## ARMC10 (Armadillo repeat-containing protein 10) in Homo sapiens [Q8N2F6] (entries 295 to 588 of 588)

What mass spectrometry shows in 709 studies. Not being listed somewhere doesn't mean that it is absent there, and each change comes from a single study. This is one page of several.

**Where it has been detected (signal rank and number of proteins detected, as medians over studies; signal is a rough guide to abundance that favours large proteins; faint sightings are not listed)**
  substantia nigra; #2800 of 5000 (2 studies)
  dermal fibroblasts; #3000 of 5700 (5 studies, 1400 to 3500)
  double-positive cells; #3000 of 5800 (1 study)
  embryonic stem cells; #3600 of 8100 (4 studies, 2300 to 4400)
  urinary bladder; #2700 of 4600 (1 study)
  bone marrow mesenchymal stromal cells; #2800 of 4800 (2 studies, 2500 to 3000)
  KGN cells; #2500 of 4100 (1 study)
  U937 cells; #3100 of 6100 (4 studies, 2600 to 3800)
  MDA-MB-415 cells; #2500 of 4000 (1 study)
  pericytes (Homo sapiens with Severe acute respiratory syndrome coronavirus 2); #3200 of 6500 (1 study)
  OKF6/TERT1 cells; #2600 of 4100 (1 study)
  lung tumor; #3000 of 5700 (4 studies, 2300 to 4100)
  pericytes (Homo sapiens with Human immunodeficiency virus 1 with Severe acute respiratory syndrome coronavirus 2); #3200 of 6500 (1 study)
  A549 cells (Homo sapiens with Simian adenovirus Y25 with Severe acute respiratory syndrome coronavirus 2); #3200 of 6400 (1 study)
  jejunal enterocytes; #3200 of 6200 (1 study)
  mature monocyte-derived dendritic cells (Homo sapiens with human herpesvirus 1); #2500 of 3800 (1 study)
  SUM159PT cells; #3000 of 5600 (4 studies, 1700 to 4100)
  neural progenitor cells; #3300 of 6500 (4 studies, 760 to 3700)
  breast; #3300 of 6600 (2 studies, 3000 to 3600)
  T-ALL cells; #3500 of 7500 (1 study)
  melanoma; #3500 of 7300 (3 studies, 3000 to 4600)
  Tig120 fibroblasts; #2400 of 3500 (1 study)
  BT-20 cells; #3200 of 6000 (2 studies, 1800 to 4500)
  SK-OV-3 cells; #2800 of 4900 (2 studies, 2500 to 3200)
  A-498 cells; #3500 of 7400 (1 study)
  EOL-1 cells; #3100 of 5900 (1 study)
  NT2-D1 cells; #2900 of 4800 (1 study)
  Merkel cell carcinoma xenograft tumor (Homo sapiens with Mus musculus); #4200 of 11000 (1 study)
  HFFF2 cells; #3400 of 6700 (1 study)
  Kasumi-1 cells; #3200 of 5900 (1 study)
  right atrial appendage; #2600 of 3900 (1 study)
  acute myeloid leukemia cells; #2700 of 4300 (1 study)
  1BR3-hTERT cells; #3600 of 7400 (1 study)
  KMS-34 cells; #2800 of 4700 (1 study)
  cervical squamous cell carcinoma cells; #3300 of 6300 (1 study)
  MM6 cells; #3200 of 5900 (1 study)
  THP-1 cells; #3200 of 6000 (6 studies, 2100 to 4300)
  iPSC-derived cardioids; #2800 of 4600 (1 study)
  LM2 cells; #3600 of 7400 (1 study)
  bronchial epithelial cells; #2800 of 4600 (2 studies, 2400 to 3300)
  HFFF-TERT fibroblasts (Homo sapiens with human cytomegalovirus); #3600 of 7300 (1 study)
  HUVEC-CS cells; #3200 of 5900 (1 study)
  JHOC-5 cells; #3500 of 6900 (2 studies, 2800 to 4100)
  AGS cells; #3000 of 5300 (3 studies, 3000 to 3800)
  induced neurons; #3700 of 7600 (3 studies, 1200 to 4200)
  ML-2 cells; #3200 of 5800 (1 study)
  RS4;11 cells; #3200 of 5800 (1 study)
  PNT1A cells; #3100 of 5300 (1 study)
  pancreatic duct-like organoids; #3000 of 5200 (2 studies, 2800 to 3300)
  osteosarcoma cells; #3600 of 7100 (1 study)
  colon mucosa; #3000 of 4900 (1 study)
  medulloblastoma; #3700 of 7700 (2 studies, 2700 to 4700)
  ovarian carcinoma; #2800 of 4400 (1 study)
  PANC-1 cells; #3600 of 7200 (4 studies, 3400 to 3900)
  endothelial cells; #2800 of 4300 (1 study)
  bronchial epithelial cells (Homo sapiens with Severe acute respiratory syndrome-related coronavirus); #3100 of 5400 (1 study)
  urothelial tumoroids; #2600 of 3800 (1 study)
  induced pluripotent stem cells; #3800 of 7700 (13 studies, middle half 3300 to 4200)
  NCI-H2030 cells; #3400 of 6200 (1 study)
  A375 cells; #3400 of 6200 (9 studies, middle half 2900 to 3700)
  PSN1 cells; #4100 of 8900 (1 study)
  H4 cells; #3100 of 5100 (1 study)
  naive T cells; #3200 of 5400 (1 study)
  bronchial epithelial cells (Homo sapiens with Severe acute respiratory syndrome coronavirus 2); #3200 of 5400 (1 study)
  osteoblasts; #3600 of 7100 (1 study)
  EA.hy926 cells; #3900 of 7900 (2 studies, 3400 to 4300)
  OV81.2 cells; #3700 of 7200 (1 study)
  giant cell tumor of bone cells; #3700 of 7000 (1 study)
  stem cell-derived cardiomyocyte aggregates; #2700 of 4000 (1 study)
  differentiated neural progenitor cells; #3400 of 5900 (1 study)
  kidney tubular epithelial cells; #4200 of 9200 (1 study)
  iPSC-derived myoblasts; #3300 of 5700 (1 study)
  HFFF-TERT fibroblasts (Homo sapiens with Human betaherpesvirus 5); #3500 of 6200 (1 study)
  CD4+ CAR-T cells; #3100 of 5100 (1 study)
  glioblastoma cells; #3700 of 7200 (3 studies, 2300 to 5300)
  HCC1937 cells; #2800 of 4100 (1 study)
  GSC456 glioblastoma stem cells; #3700 of 7000 (1 study)
  T2 cells; #3000 of 4700 (1 study)
  limbal epithelial stem cells; #2800 of 4100 (1 study)
  HFF-1 cells (Homo sapiens with Human betaherpesvirus 5); #3200 of 5100 (1 study)
  carotid atherosclerotic plaque; #3000 of 4400 (1 study)
  peripheral blood leukocytes; #2800 of 4100 (1 study)
  A549 cells (Homo sapiens with Human adenovirus C serotype 5); #3300 of 5600 (1 study)
  cardiac organoids; #3200 of 5200 (2 studies, 2600 to 3900)
  MDA-MB-231 cells; #3600 of 6400 (12 studies, middle half 2500 to 3900)
  HepG2 cells; #4000 of 8000 (10 studies, middle half 3500 to 4200)
  SK-N-BE(2) cells; #3600 of 6600 (2 studies, 3400 to 3900)
  A549-ACE2 cells; #3600 of 6300 (1 study)
  bladder cancer cell lines; #3100 of 4900 (1 study)
  liver sinusoidal endothelial cells; #3700 of 6800 (1 study)
  fibroblasts (Homo sapiens with Human betaherpesvirus 5); #3700 of 6900 (1 study)
  SK-N-BE(2)-C cells; #3100 of 4700 (1 study)
  Ewing sarcoma cells; #3900 of 7300 (1 study)
  midbrain organoids; #3600 of 6300 (1 study)
  testis; #3400 of 5700 (1 study)
  A549-ACE2 cells (Homo sapiens with Severe acute respiratory syndrome coronavirus 2); #3600 of 6300 (1 study)
  OCI-AML3 cells; #3500 of 6000 (1 study)
  PLB-985 cells; #3500 of 5900 (1 study)
  NIH:OVCAR-3 cells; #3200 of 4900 (1 study)
  SK-MEL-239 cells; #3100 of 4700 (1 study)
  HMC3 cells; #4100 of 8100 (2 studies, 3800 to 4400)
  right atrium; #3300 of 5200 (2 studies, 3000 to 3600)
  LP-1 cells; #4100 of 8100 (1 study)
  SKOV3-IP1 cells; #3700 of 6300 (1 study)
  CD4+ T cells; #4100 of 7700 (2 studies, 3000 to 5100)
  OCI-Ly1 cells; #4100 of 7900 (1 study)
  bone marrow mesenchymal stem cells; #3900 of 7100 (1 study)
  dermal microvascular endothelial cells; #3800 of 6700 (2 studies, 3200 to 4400)
  A549 cells (Homo sapiens with Influenza B virus); #3400 of 5300 (1 study)
  Mono-Mac-6 cells; #3600 of 6000 (1 study)
  A2780 cells; #4000 of 7300 (3 studies, 2600 to 4800)
  KM12L4a cells; #3500 of 5600 (1 study)
  CD8+ CAR-T cells; #3800 of 6400 (1 study)
  skin fibroblasts; #3700 of 5900 (2 studies, 1800 to 5500)
  KG-1 cells; #3700 of 6000 (1 study)
  U-87 MG cells; #4200 of 7900 (2 studies, 3600 to 4900)
  left atrium; #3500 of 5300 (1 study)
  kidney tubules; #3400 of 5000 (1 study)
  induced hepatocytes; #3700 of 5900 (1 study)
  HEK293 cells; #4100 of 7400 (20 studies, middle half 3700 to 4400)
  memory T cells; #3600 of 5500 (1 study)
  293T cells (Homo sapiens with Severe acute respiratory syndrome coronavirus 2); #4200 of 7600 (1 study)
  LPS141 cells; #4400 of 8200 (1 study)
  T-REx-293 cells; #4600 of 8900 (1 study)
  293T cells; #4200 of 7600 (1 study)
  fibroblasts; #4100 of 7000 (4 studies, 3100 to 4900)
  HaCaT cells (Homo sapiens with Human alphaherpesvirus 1); #3700 of 5800 (1 study)
  OPM-2 cells; #4400 of 8100 (1 study)
  MelJuSo cells; #4000 of 6700 (1 study)
  LX-2 cells; #4200 of 7300 (2 studies, 3700 to 4700)
  UT-7 cells; #3800 of 5900 (1 study)
  A375R cells; #3700 of 5600 (1 study)
  HAP1 cells; #4200 of 7100 (7 studies, 3000 to 5300)
  gingival fibroblasts (Homo sapiens with Human alphaherpesvirus 1); #3600 of 5200 (1 study)
  Huh7 cells (Homo sapiens with MERS coronavirus); #4100 of 6900 (1 study)
  embryoid bodies; #4200 of 7200 (1 study)
  KYSE-270 cells; #4500 of 8300 (1 study)
  RC-K8 cells; #4400 of 7800 (1 study)
  HFFF2 cells (Homo sapiens with Human betaherpesvirus 5); #4100 of 6800 (1 study)
  NCI-H929 cells; #4600 of 8500 (1 study)
  SNU-423 cells; #4100 of 6600 (1 study)
  HEK293T cells; #4300 of 7200 (14 studies, middle half 4000 to 4900)
  hTERT RPE-1 cells; #4500 of 7800 (2 studies, 4400 to 4500)
  1321N1 cells; #5300 of 11000 (1 study)
  iPSC-derived midbrain progenitor cells; #4200 of 6700 (1 study)
  foreskin fibroblasts; #4900 of 9000 (1 study)
  JJN-3 cells; #4800 of 8400 (1 study)
  D283 Med cells; #5100 of 9600 (1 study)
  SIG-M5 cells; #4000 of 5800 (1 study)
  medulloblastoma tumor; #4800 of 8300 (1 study)
  IMR-90 cells; #4500 of 7500 (1 study)
  lentoid bodies; #4900 of 8700 (1 study)
  A549-hACE2 cells; #4300 of 6700 (1 study)
  MFM223 and MDA-MB-231 cells; #4400 of 6900 (1 study)
  fibroblasts (Homo sapiens with human cytomegalovirus); #4300 of 6600 (1 study)
  iPSC-derived microglia; #4300 of 6500 (3 studies, 1500 to 4400)
  SW1990 cells; #4500 of 7000 (1 study)
  A549-hACE2 cells (Homo sapiens with Severe acute respiratory syndrome coronavirus 2); #4500 of 6700 (1 study)
  Hep3B2.1-7 cells; #4500 of 6600 (1 study)
  brain microvascular endothelial cells; #4500 of 6500 (2 studies, 3600 to 5400)
  K029A cells; #4500 of 6600 (1 study)
  NCI-H1568 cells; #4800 of 7200 (1 study)
  Flp-In T-REx 293 cells; #5200 of 8300 (1 study)
  fibroblasts (Homo sapiens with Murine respirovirus); #4900 of 7300 (1 study)
  MD55A3 cells; #5100 of 7700 (1 study)
  BT-549 cells; #4900 of 7000 (1 study)
  HEK293 Flp-In cells; #5400 of 8400 (1 study)
  KBM-7 cells; #5100 of 7500 (1 study)
  cholangiocytes; #5100 of 7500 (1 study)
  KCNR cells; #5600 of 8700 (1 study)
  Mast97 cells; #6000 of 8700 (1 study)
  MAST109 cells; #6100 of 8700 (1 study)

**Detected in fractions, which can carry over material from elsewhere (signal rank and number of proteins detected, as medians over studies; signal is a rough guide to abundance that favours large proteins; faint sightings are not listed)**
  SK-N-AS cells, plasma membrane; #270 of 4400 (1 study)
  SH-SY5Y cells, mitochondria; #240 of 3000 (1 study)
  U2OS cells, mitochondria; #400 of 2100 (1 study)
  U2OS cells, mitochondrial membranes; #550 of 3600 (1 study)
  HCT116 cells, mitochondria; #500 of 2700 (1 study)
  dermal fibroblasts, extracellular matrix; #410 of 1400 (1 study)
  SH-SY5Y cells, plasma membrane; #900 of 4600 (1 study)
  NCI-H358 tumoroids, extracellular matrix extract; #680 of 2500 (1 study)
  K562 cells, mitochondria insoluble fraction; #700 of 2700 (1 study)
  glioblastoma cells, mitochondria-associated membranes; #1300 of 7500 (1 study)
  MDA-MB-231 cells, membranes; #1000 of 4300 (1 study)
  IMR-5 cells, plasma membrane; #1100 of 4500 (1 study)
  NLF cells, plasma membrane; #1100 of 4300 (1 study)
  LS1034 cells, culture medium; #1400 of 5700 (1 study)
  brain white matter, myelin; #1200 of 4600 (1 study)
  SK-N-BE(2)-C cells, plasma membrane; #1300 of 4900 (1 study)
  neuroblastoma xenograft, plasma membrane; #1300 of 4300 (1 study)
  cerebral cortex, synaptoneurosomes; #1500 of 5400 (1 study)
  IMR-90 cells, insoluble fraction; #1900 of 7300 (1 study)
  cerebral cortex, microvessels; #1800 of 6100 (1 study)
  engineered vascular tissue, soluble extract; #2300 of 8100 (1 study)

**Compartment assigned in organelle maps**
  mitochondrion; NCI-H1568 cells, NCI-H1975 cells, NCI-H2009 cells, NCI-H727 cells, Flp-In 293 cells, MRC-5 cells, fibroblasts, liver, HEK293 cells, SGBS adipocytes, A549 cells
  mitochondrial membrane; HCC827 cells, MCF7 cells, NCI-H322 cells, U251 cells

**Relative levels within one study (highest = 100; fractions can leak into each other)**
  biliary tract cancer cell lines 100, central nervous system cancer cell lines 72, pancreas cancer cell lines 71, large intestine cancer cell lines 70, down to haematopoietic and lymphoid cancer cell lines 37
  MCF7 cells 100, SK-BR-3 cells 96, HCC70 cells 80, LCC2 cells 77, down to HCC1937 cells 52
  MCF7 cells 100, SUM149PT cells 75, HCC1419 cells 65, CAL-51 cells 58, down to HCC38 cells 48
  SUM185PE cells 100, HCC2157 cells 96, MDA-MB-231 cells 64, HCC1599 cells 59, down to MDA-MB-453 cells 39
  hepatocytes 100, hepatic stellate cells 43, Kupffer cells 36, liver sinusoidal endothelial cells 13
  ME-1 cells 100, NB4 cells 54, HL-60 cells 48, MM1 cells 46, down to SET-2 cells 11
  SU.86.86 cells 100, COR-L24 cells 91, TT cells 82, KYSE-270 cells 29
  SK-N-AS cells 100, CAL-33 cells 66, Jurkat cells 53, HEK293T cells 22
  U2OS cells 100, HCT116 cells 84, RPE1 cells 75, HEK293T cells 45
  SNU-387 cells 100, SNU-182 cells 49, HuH-1 cells 38, PLC/PRF/5 cells 34, down to HLE cells 18
  MCF7 cells 100, SK-MEL-2 cells 85, K562 cells 67, A431 cells 55, down to LPS141 cells 18
  HPAC cells 100, AsPC-1 cells 100, MIA PaCa-2 cells 86, Panc 10.05 cells 74, down to SW1990 cells 15
  MCF7 cells 100, LNCaP cells 88, RKO cells 72, GAMG cells 57, down to HEK293 cells 6
  SNU-387 cells 100, SNU-182 cells 49, HuH-1 cells 39, PLC/PRF/5 cells 34, down to PH5CM-LTb1 cells 13
  OVSAHO cells 100, KURAMOCHI cells 93, CaOV3 cells 72, NIH:OVCAR-3 cells 49, down to SK-OV-3 cells 36
  MOLM-16 cells 100, K562 cells 94, NOMO-1 cells 50
  fractions of MDA-MB-231 cells: blebbisomes 100, large extracellular vesicles 94, motile vesicles 87, small extracellular vesicles 32

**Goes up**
  6 Gy irradiation (48 h) vs untreated, in PBRM1 knockout cells, in human 1BR3-hTERT immortalized fibroblasts: 1.6x (n=2)
  22Rv1 prostate cancer cells vs benign RWPE-1 cells, both in MEM, in human 22Rv1 prostate cancer cells vs human RWPE-1 benign prostate epithelial cells: 2x (n=3)
  RTCB knockout vs non-targeting control, both pre-treated with interferon alpha, in human A549 lung adenocarcinoma cells pre-treated with interferon alpha: quantified only in RTCB KO (n=4)
  primary colorectal cancer tumour vs normal colon tissue, in formalin-fixed paraffin-embedded tissue from colorectal cancer patients: 1.5x (n=16)
  cortical organoids (IDMA medium) vs undifferentiated iPSCs, in 10-week cortical organoids differentiated from human induced pluripotent stem cells vs human induced pluripotent stem cells (UCLiOO017-A-1 line): 3.1x (n=3)
  cortical organoids (BrainPhys medium) vs undifferentiated iPSCs, in 10-week cortical organoids differentiated from human induced pluripotent stem cells vs human induced pluripotent stem cells (UCLiOO017-A-1 line): 2.2x (n=3)
  STIL vs FOXJ1-negative epithelium, in laser-microdissected epithelial cells from human fallopian tube lesions and high-grade serous carcinoma: 1.7x (n=8)
  p53 signature vs FOXJ1-negative epithelium, in laser-microdissected epithelial cells from human fallopian tube lesions and high-grade serous carcinoma: 1.6x (n=5)
  E326K GCase overexpression vs empty vector, in human Flp-In T-REx HEK293 cells inducibly expressing V5-FLAG-tagged GCase or empty vector: 1.6x (n=2)
  ATP5MG-tFT expression vs no fusion protein, in human HEK293 Flp-In T-REx cells: quantified only in ATP5MG-tFT (n=4)
  narciclasine (24 h) vs DMSO, in human HMC3 microglial cells: 1.5x (n=3)
  Torin2 (24 h) vs DMSO, in human HMC3 microglial cells: 1.7x (n=3)
  ionizing radiation-induced senescence vs proliferating cells, in human hTERT RPE-1 retinal pigment epithelial cells: 1.5x (n=4)
  Inflachromene (5 days) vs untreated, in proliferative early-passage human IMR90 lung fibroblasts: 2.2x (n=3)
  day 60 vs day 5 of maturation, cTnC D65A mutant, in human iPSC-derived cardiomyocytes: 9.1x (n=3)
  day 7 of differentiation vs day 0 iPSCs, in human Ff-I01 iPSCs differentiated into hepatocyte-like cells in 2D culture: 1.7x (n=3)
  day 9 of differentiation vs day 0 iPSCs, in human Ff-I01 iPSCs differentiated into hepatocyte-like cells in 2D culture: 1.3x (n=3)
  day 11 of differentiation vs day 0 iPSCs, in human Ff-I01 iPSCs differentiated into hepatocyte-like cells in 2D culture: 1.6x (n=3)
  day 13 of differentiation vs day 0 iPSCs, in human Ff-I01 iPSCs differentiated into hepatocyte-like cells in 2D culture: 1.6x (n=3); this study has 2 more such comparisons
  PMA vs untreated, in SNORD127-inactivated cells, in human K562 cells with SNORD127 gene inactivated: 1.9x (n=3)
  MALAT1 knockdown vs negative control, in human LM3 hepatocellular carcinoma cells: quantified only in MALAT1 knockdown (n=3)
  LNCaP prostate cancer cells vs benign RWPE-1 cells, both in MEM, in human LNCaP prostate cancer cells vs human RWPE-1 benign prostate epithelial cells: 2x (n=3)
  day 15 of differentiation vs day 0, wild type, in human LUHMES cells differentiated towards neurons in culture: 2.3x (n=3)
  palbociclib (7 days) vs DMSO, serum-free medium for the last 24 h, in human MDA-MB-231 breast cancer cells: 1.4x (n=3)
  radioresistant vs parental (radiosensitive), in human MDA-MB-231 triple-negative breast cancer cells: 2.5x (n=3)
  doxycycline-induced EWSR1-FLI1 knockdown vs untreated, in human MHH-ES-1 Ewing sarcoma cells with doxycycline-inducible EWSR1-FLI1 shRNA: 1.6x (n=3)
  E14 (1 µM, 18 h) vs DMSO, in human MM.1S multiple myeloma cells: 4.1x (n=4)
  day 120 vs day 40 in hSYN1::dTomato+ neurons, in hSYN1::dTomato-positive cells FACS-sorted from telencephalic organoids grown from human H9 dual reporter stem cells: 1.3x (n=3)
  vvDD-IL2 vaccinia virus infection vs mock, in human PANC-1 pancreatic carcinoma cells: 1.3x (n=4)
  RMC-7977 (168 h) vs DMSO, in human PANC-1 pancreatic cancer cells: 1.7x (n=3)
  5 uM brequinar (24 h) vs DMSO, in human PaTu-8988T pancreatic cancer cells: 1.6x (n=3)
  day 8 vs day 0 of neuronal induction, 2D culture, in human ReNcell neural stem cells differentiated into neurons: 1.5x (n=2)
  day 18 vs day 0 of neuronal induction, 2D culture, in human ReNcell neural stem cells differentiated into neurons: 1.6x (n=2)
  palbociclib 6 days vs 2 days, in human RPE1 cells arrested in G1 with palbociclib: 1.3x (n=3)
  heterozygous USP7 knockout vs wild type, undifferentiated, in human SH-SY5Y neuroblastoma cells: 1.6x (n=3)
  FT671 vs DMSO, undifferentiated, in human SH-SY5Y neuroblastoma cells: 1.7x (n=3)
  retinoic acid in 10% FBS for 6 days vs undifferentiated, in human SH-SY5Y neuroblastoma cells: 3.3x (n=3)
  retinoic acid then retinoic acid plus TPA in 10% FBS for 6 days vs undifferentiated, in human SH-SY5Y neuroblastoma cells: 2.1x (n=3)
  retinoic acid in 3% FBS for 6 days vs undifferentiated, in human SH-SY5Y neuroblastoma cells: 2.5x (n=3)
  differentiation for 10 days vs undifferentiated, wild type, in human SH-SY5Y neuroblastoma cells: 2.1x (n=3)
  MZ1-resistant vs parental, in human SUM159 breast cancer cells: 1.8x (n=4)
  oxaliplatin vs untreated, both with scramble siRNA, in human SW620 colorectal cancer cells: 3.6x (n=3)
  oxaliplatin vs untreated, both with OGT knockdown, in human SW620 colorectal cancer cells: 2.3x (n=3)
  temozolomide for 21 days vs untreated, in human U251 glioblastoma cells under continuous temozolomide treatment: 1.8x (n=5)
  TA shRNA knockdown vs no knockdown, both with doxycycline for 9 days, in human WaGa Merkel cell carcinoma cells: 2x (n=3)

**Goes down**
  SARS-CoV-2 infection (24 h) vs mock, in human Calu-3 cells: 1.3x (n=3)
  Q-VD-OPh vs DMSO vehicle, in normal human epidermal keratinocytes cultured from neonatal foreskin: quantified only in DMSO vehicle (n=3)
  toxic epidermal necrolysis vs healthy skin, in pan-cytokeratin-positive keratinocytes laser-microdissected from FFPE skin biopsies of people: 1.6x (n=5)
  BRG1 knockout after 8 months vs early time point, in human HCT116 colorectal cancer cells: 1.6x (n=2)
  IGF1 supplementation vs none, day 3 of differentiation, in primary human myotubes differentiated in culture from skeletal muscle myoblasts in serum-free medium: 1.6x (n=4)
  IGF1 supplementation vs none, day 5 of differentiation, in primary human myotubes differentiated in culture from skeletal muscle myoblasts in serum-free medium: 2x (n=4)
  IGF1 supplementation vs none, day 7 of differentiation, in primary human myotubes differentiated in culture from skeletal muscle myoblasts in serum-free medium: 1.8x (n=4)
  IGF1 supplementation vs none, day 10 of differentiation, in primary human myotubes differentiated in culture from skeletal muscle myoblasts in serum-free medium: 1.7x (n=4)
  day 10 vs day 1 of differentiation, with IGF1, in primary human myotubes differentiated in culture from skeletal muscle myoblasts in serum-free medium: 1.5x (n=4)
  TGF-beta (24 h) vs unstimulated, in human NCI-H1975 lung carcinoma cells: 1.6x (n=3)
  radioresistant OE33R vs parental radiosensitive OE33P, in human OE33 oesophageal adenocarcinoma cells: 1.6x (n=4)
  palbociclib alone (enlarged) vs palbociclib plus Torin1 for 6 days, in human RPE1 cells arrested in G1 with palbociclib: 1.6x (n=3)
  temozolomide for 6 days vs untreated, in human U251 glioblastoma cells under continuous temozolomide treatment: 1.5x (n=5)
  reconditioning with whole blood vs decellularized, in tissue-engineered human veins: 1.7x (n=15)

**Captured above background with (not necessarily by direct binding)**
  x-alk-TA probe with UV vs without UV, in neutravidin pull-downs of clicked probe-labeled proteins from human epithelial cancer cells: 2.8x (n=4)
  HA lysosome IP vs FLAG control IP, both DMSO-treated, in lysosome immunoprecipitates (LysoIP, HA-tagged) from patient-derived glioblastoma stem-like cells vs FLAG-tag control immunoprecipitates from patient-derived glioblastoma stem-like cells: 3.1x (n=4)
  FLAG-TOM20 pull-down vs control pull-down, in anti-FLAG pull-downs of mitochondria from human HEK293 Flp-In T-REx cells: 4.3x (n=4)
  TOMM22-FLAG pull-down vs empty vector pull-down, both after tBu-PhoX crosslinking, in anti-FLAG pull-downs from mitochondria of human HEK293T cells: quantified only in TOMM22-FLAG crosslinked (n=5)
  AFG3L2-His pull-down vs cells without His-tagged bait, in anti-His pull-downs from human HEK293T Flp-In T-REx cells after DSP cross-linking and digitonin lysis: 4.2x (n=4)
  AFG3L2 E408Q-His pull-down vs cells without His-tagged bait, in anti-His pull-downs from human HEK293T Flp-In T-REx cells after DSP cross-linking and digitonin lysis: 3.3x (n=4)
  mEGFP-SEC22B pull-down vs mEGFP alone pull-down, in GFP-Trap pull-downs from lentivirally transduced human HUVECs: 23x (n=3)
  NS2A BioID vs negative control, in BioID proximity-labelled proteins from human T-REx HEK293 cells: 9.1x (n=3)
  NS2B BioID vs negative control, in BioID proximity-labelled proteins from human T-REx HEK293 cells: 9.5x (n=4)
  NS4B BioID vs negative control, in BioID proximity-labelled proteins from human T-REx HEK293 cells: 7.1x (n=4)
  APEX2-ULK1-K46I vs APEX2 alone, both tethered to mitochondria, in APEX2 proximity-labelling streptavidin pull-downs from human U2OS Flp-In T-REx cells expressing mitochondria-anchored FRB-FIS1: 3.9x (n=3)

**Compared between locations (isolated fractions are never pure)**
  membrane/organelle fraction vs cytosol, resting cells, in Homo sapiens CD4+ T cells: 13x higher (n=3)
  isolated cerebral vessels vs bulk cortical tissue, in cortical brain tissue of healthy adult humans: 4.6x higher (n=4)
  nuclear vs cytoplasmic fraction, mock-infected, in Homo sapiens foreskin fibroblasts: 4x higher (n=3)
  HT-29 cells vs iPSCs, in Homo sapiens: 1.7x higher (n=3)
  KURAMOCHI vs NIHOVCAR3 cells, in Homo sapiens: 1.8x higher (n=6)
  liver sinusoidal endothelial cells vs hepatocytes, in Homo sapiens: 7.4x lower (n=3)
  MoVes vs small EVs, in extracellular vesicles from human MDA-MB-231 breast cancer cells: 2.8x higher (n=3)
  hSYN1::dTomato+ neurons vs SOX2::EGFP+ progenitors at day 60, in Homo sapiens: 1.3x higher (n=3)
  hSYN1::dTomato+ neurons vs SOX2::EGFP+ progenitors at day 90, in Homo sapiens: 1.4x higher (n=3)
  hSYN1::dTomato+ neurons vs SOX2::EGFP+ progenitors at day 120, in Homo sapiens: 1.5x higher (n=3)
  whole adipose tissue vs stromal vascular fraction, in Homo sapiens: 1.6x higher (n=7)

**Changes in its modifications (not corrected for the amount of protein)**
  S45 phosphorylation (Q8N2F6): 10% serum (10 min) vs untreated, in human HaCaT cells: 2.3x higher (n=4)